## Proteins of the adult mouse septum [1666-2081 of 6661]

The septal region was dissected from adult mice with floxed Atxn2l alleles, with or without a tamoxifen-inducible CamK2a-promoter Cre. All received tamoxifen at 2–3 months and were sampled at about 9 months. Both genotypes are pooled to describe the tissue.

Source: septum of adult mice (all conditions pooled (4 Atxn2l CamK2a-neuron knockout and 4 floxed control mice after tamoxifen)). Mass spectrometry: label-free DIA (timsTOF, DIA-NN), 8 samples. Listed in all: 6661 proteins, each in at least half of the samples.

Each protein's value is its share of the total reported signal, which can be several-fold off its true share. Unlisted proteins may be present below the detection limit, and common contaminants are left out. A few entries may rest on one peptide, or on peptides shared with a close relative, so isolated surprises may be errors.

ATP6V1G1	89 ppm
PTPRN2	89 ppm
STX4	89 ppm
GSTM1	89 ppm
MRPS34	89 ppm
ADSS1	89 ppm
AMPD2	89 ppm
ADCY9	89 ppm
ATG3	89 ppm
ISYNA1	88 ppm
PTPRS	88 ppm
CAB39L	88 ppm
TPM2	88 ppm
PMM1	88 ppm
GABRB2	88 ppm
IGFBP5	88 ppm
SNRNP70	88 ppm
CDKL5	87 ppm
TJP1	87 ppm
PPA2	87 ppm
HDGFL3	87 ppm
DDX6	87 ppm
KCTD4	87 ppm
ASAP2	87 ppm
PARVA	87 ppm
PPIF	87 ppm
PKP4	87 ppm
SPARC	87 ppm
SGSM1	87 ppm
RNF14	87 ppm
GNL1	87 ppm
SLC27A4	87 ppm
CNKSR2	87 ppm
DOCK4	87 ppm
RSU1	86 ppm
EMC1	86 ppm
MAP7D1	86 ppm
DYNLL1	86 ppm
SCFD1	86 ppm
CHMP2A	86 ppm
LSM12	86 ppm
APBB1	86 ppm
LSM2	86 ppm
PHF24	85 ppm
DDOST	85 ppm
XPO7	85 ppm
AMT	85 ppm
FAAH	85 ppm
SPAG9	85 ppm
GUK1	85 ppm
PITPNM1	85 ppm
SHROOM2	85 ppm
AGO2	85 ppm
WDR77	85 ppm
SERBP1	85 ppm
GCLM	85 ppm
CIT	85 ppm
KIF3A	85 ppm
ZNF207	85 ppm
CNR1	85 ppm
TNK2	84 ppm
HACL1	84 ppm
SNRNP200 (U5 small nuclear ribonucleoprotein 200 kDa helicase) from Phyllostomus discolor	84 ppm
PTPN23	84 ppm
CDH11	84 ppm
ACACA	84 ppm
ATP5IF1	84 ppm
ITIH3	84 ppm
ASL	84 ppm
AVL9	84 ppm
TMEM43	84 ppm
FLNB	84 ppm
DPP3	84 ppm
EIF4G2	83 ppm
DGKE	83 ppm
MACROH2A2	83 ppm
GRAMD1B	83 ppm
DCTN5	83 ppm
GCAT	83 ppm
PRPF6	83 ppm
ALCAM	83 ppm
SNX27	83 ppm
MARK1	83 ppm
SYNPO	83 ppm
VWA8	83 ppm
CAVIN1	83 ppm
MPP1	83 ppm
NEGR1	82 ppm
HNRNPA0	82 ppm
GPX4	82 ppm
DYNC1I1	82 ppm
GAMT	82 ppm
SMIM12	82 ppm
ABCF1	82 ppm
LHPP	82 ppm
SRRT	82 ppm
BABAM2	82 ppm
PLXNA4	82 ppm
AIP	82 ppm
LRRC8A	82 ppm
CNRIP1	82 ppm
AKT1	81 ppm
EPHA4	81 ppm
MCCC2	81 ppm
NDUFA12	81 ppm
EIF3H	81 ppm
YTHDF2	81 ppm
IMPDH2	81 ppm
STXBP6	81 ppm
GRPEL1	81 ppm
PLXNB1	80 ppm
CARMIL2	80 ppm
UBTF	80 ppm
PIK3R4	80 ppm
AGAP3	80 ppm
CAPNS1	80 ppm
RAPGEF2	80 ppm
SORBS1	80 ppm
SLC6A1	80 ppm
ENAH	80 ppm
USP9X	80 ppm
SLC9A1	80 ppm
DNAJC11	79 ppm
IPO7	79 ppm
ITGB1	79 ppm
PURG	79 ppm
MCTS1	79 ppm
HNRNPUL1	79 ppm
VAC14	79 ppm
DPY30	79 ppm
C12orf4	79 ppm
Fam136a (Protein FAM136A) from Tachuris rubrigastra	79 ppm
NECAB1	79 ppm
MICU3	78 ppm
ILDR2	78 ppm
PRPF31	78 ppm
MAGI1	78 ppm
SF3B2	78 ppm
NPC2	78 ppm
PRKAR1B	78 ppm
ENPP6	78 ppm
DDI2	78 ppm
ALDH1A1	78 ppm
GAK	78 ppm
GPC1	78 ppm
SAP18	78 ppm
LAMC1	78 ppm
PRPS2	78 ppm
TMX2	78 ppm
RABGEF1	78 ppm
TMOD1	78 ppm
CAMKK1	78 ppm
AP3M2	78 ppm
AP1S2	78 ppm
LACTB	78 ppm
CDK17	77 ppm
FAF1	77 ppm
EML2	77 ppm
LYPD1	77 ppm
COPB1	77 ppm
DCAF8	77 ppm
VAMP1	77 ppm
NDUFAF2	77 ppm
TPR	77 ppm
ECI2	77 ppm
COQ7	77 ppm
PYCR1	77 ppm
PPP2R5A	77 ppm
RDH14	77 ppm
FRRS1L	76 ppm
MAP2K2	76 ppm
PITPNC1	76 ppm
MTFR1L	76 ppm
NOVA2	76 ppm
FN3K	76 ppm
FMNL2	76 ppm
NUDCD2	76 ppm
CUL2	76 ppm
VPS36	76 ppm
AGAP2	76 ppm
GRM1	76 ppm
VAMP4	76 ppm
VAMP7	76 ppm
ARF3	75 ppm
PLCXD3	75 ppm
COBLL1	75 ppm
CAMKK2	75 ppm
USP47	75 ppm
ERC1	75 ppm
RAB12	75 ppm
ITPKA	75 ppm
MTMR1	75 ppm
ATCAY	75 ppm
ISOC2	75 ppm
EXOC1	75 ppm
COX5A	75 ppm
VPS26A	75 ppm
SLC39A6	75 ppm
PDK2	74 ppm
DIP2B	74 ppm
KATNAL2	74 ppm
CAPN2	74 ppm
SCYL2	74 ppm
STIM1	74 ppm
PFAS	74 ppm
ABCB6	74 ppm
ACSL1	74 ppm
DIRAS1	74 ppm
SORCS2	74 ppm
HNRNPH1	74 ppm
ARL6IP1	74 ppm
VGF	74 ppm
CTTNBP2	73 ppm
ATAD1	73 ppm
SLC30A9	73 ppm
HOMER2	73 ppm
NPLOC4	73 ppm
RAC3	73 ppm
ADSL	73 ppm
APEX1	73 ppm
CPNE7	73 ppm
UBA6	73 ppm
DYNC2H1	73 ppm
SLC17A6	73 ppm
ANKMY2	73 ppm
DHX15	73 ppm
CES1	73 ppm
ABCF3	73 ppm
MFF	73 ppm
TBCA	73 ppm
TMEM30A	72 ppm
SRSF2	72 ppm
DPP10	72 ppm
PDE4D	72 ppm
ACIN1	72 ppm
PITRM1	72 ppm
SF1	72 ppm
SMARCC2	72 ppm
VPS51	72 ppm
MTX3	72 ppm
COA3	72 ppm
SEC24C	72 ppm
PABPC4	72 ppm
RGS12	72 ppm
NT5C3A	72 ppm
RPL13A	72 ppm
PRXL2A	72 ppm
CACNA2D3	72 ppm
STMN3	71 ppm
MTHFD1L	71 ppm
ADAM11	71 ppm
GABRA1	71 ppm
CCDC6	71 ppm
TAOK1	71 ppm
PENK	71 ppm
STXBP3	71 ppm
SPECC1	71 ppm
tmem263 (Cation/H+ exchanger protein 2) from Oreochromis niloticus	71 ppm
CLYBL	71 ppm
HEPACAM	71 ppm
ARL1	71 ppm
HIP1	71 ppm
EEF1AKMT1	70 ppm
SSR1	70 ppm
HUWE1	70 ppm
SLC32A1	70 ppm
CERT1	70 ppm
GART	70 ppm
VPS26B	70 ppm
CKM	70 ppm
RABL6	70 ppm
AGFG2	70 ppm
SNX5	69 ppm
NRXN1	69 ppm
PCBD2	69 ppm
PPM1F	69 ppm
RAB24	69 ppm
EXOG	69 ppm
MRPL10	69 ppm
DNAJB4	69 ppm
SYNE1	69 ppm
UBE2K	69 ppm
PPP6R3	69 ppm
ADRM1	69 ppm
TAGLN2	69 ppm
ATP6V1B1	69 ppm
P4HA1	69 ppm
NUDT2	69 ppm
PSMD8	69 ppm
RAP1GAP2	69 ppm
NOL3	69 ppm
FGF1	69 ppm
RNF11	69 ppm
DNAJB1	69 ppm
GTF2I	69 ppm
PRPF19	68 ppm
GFRA2	68 ppm
ABCB8	68 ppm
HCN1	68 ppm
CAPN5	68 ppm
HOPX	68 ppm
CHGB	68 ppm
BCAS2	68 ppm
NRP1	68 ppm
NIT2	68 ppm
FAM131B (Family with sequence similarity 131 member B) from Papio anubis	68 ppm
NCBP2	68 ppm
ABCB7	68 ppm
RNF123	68 ppm
SPART	67 ppm
SNPH	67 ppm
SUMO3	67 ppm
GLRX5	67 ppm
ASNS	67 ppm
CHMP3	67 ppm
PLCB4	67 ppm
SRP54	67 ppm
ROBO1	67 ppm
PPP6C	67 ppm
TMEFF2	67 ppm
ACADS	66 ppm
ITSN1	66 ppm
UNC13A	66 ppm
SPRYD7	66 ppm
LARS2	66 ppm
SLMAP	66 ppm
BCLAF1	66 ppm
VPS25	66 ppm
PPP1R2	66 ppm
DYNC1LI2	66 ppm
AKR1E2	66 ppm
MAP2K6	66 ppm
ITM2B	66 ppm
PCBD1	66 ppm
SLC25A46	66 ppm
SLC6A4	66 ppm
KMT2D	66 ppm
GSTA2	65 ppm
TMED9	65 ppm
DCTN6	65 ppm
DAAM2	65 ppm
IARS2	65 ppm
HNRNPH3	65 ppm
HEXB	65 ppm
MAP7D2	65 ppm
ABCD3	65 ppm
RELCH	65 ppm
PAIP1	65 ppm
ACADSB	65 ppm
LUC7L3	65 ppm
EXOC8	65 ppm
HMGB2	65 ppm
SSR4	65 ppm
ANKFY1	65 ppm
TSC22D3	65 ppm
HCFC1	64 ppm
CDC42BPB	64 ppm
STT3B	64 ppm
CDC5L	64 ppm
PLBD2	64 ppm
SURF1	64 ppm
PYM1	64 ppm
DCAKD	64 ppm
G3BP1	64 ppm
CDH2	64 ppm
EML1	64 ppm
TRIM32	64 ppm
DHDH	64 ppm
WASF3	64 ppm
DAAM1	64 ppm
NRBP1	64 ppm
CCDC47	64 ppm
HMGA1	63 ppm
ADAM10	63 ppm
COQ4	63 ppm
SORBS2	63 ppm
GUCY1B1	63 ppm
PRPF8	63 ppm
LIN7B	63 ppm
OPLAH	63 ppm
CPNE1	63 ppm
ME2	63 ppm
FYN	63 ppm
SRM	63 ppm
VPS52	63 ppm
RCC1	63 ppm
PNCK	63 ppm
KARS1	63 ppm
TACC1	63 ppm
FAM120A (Family with sequence similarity 120 member A) from Oreochromis niloticus	63 ppm
CLASP1	63 ppm
SLC25A25	63 ppm
SHFL	62 ppm
UBAP2L	62 ppm
NPTXR	62 ppm
ABLIM1	62 ppm
AGAP1	62 ppm
SMARCA2	62 ppm
ZRANB2	62 ppm
SHANK1	62 ppm
LSM4	62 ppm
CDK18	62 ppm
GRM7	62 ppm
CTNND1	62 ppm
APRT	62 ppm
COL4A2	62 ppm
LPGAT1	62 ppm
CPEB2	62 ppm
LRRC47	62 ppm
TRNT1	62 ppm
AMPD3	62 ppm
ATL2	61 ppm
MARK3	61 ppm
CTNNBL1	61 ppm
TRAPPC5	61 ppm
PLPPR4	61 ppm